# APZ42_022855 (Early endosome antigen 1-like protein) in Daphnia magna [A0A164VWK0]

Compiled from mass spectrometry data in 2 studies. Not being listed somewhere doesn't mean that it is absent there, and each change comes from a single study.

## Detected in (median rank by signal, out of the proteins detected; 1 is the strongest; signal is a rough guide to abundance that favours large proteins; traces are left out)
whole body	rank 810 of 4400 (1 study)
gut	rank 1700 of 5000 (1 study)
whole organism	rank 1500 of 2300 (1 study)